At3g60810, (thale cress) hypothetical protein in Arabidopsis thaliana [AT3G60810]

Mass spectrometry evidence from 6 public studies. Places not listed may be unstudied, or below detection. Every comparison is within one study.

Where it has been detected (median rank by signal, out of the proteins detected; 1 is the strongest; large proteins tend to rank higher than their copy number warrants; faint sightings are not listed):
leaf [#1800 of 3700 (1 study)]
whole plant [#3000 of 7300 (2 studies, 3000 to 3100)]
leaf epidermis [#2600 of 3700 (1 study)]
seed [#4200 of 7800 (1 study)]

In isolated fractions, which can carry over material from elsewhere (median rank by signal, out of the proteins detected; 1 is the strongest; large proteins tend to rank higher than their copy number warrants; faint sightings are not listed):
shoot, thylakoids [#640 of 2600 (1 study)]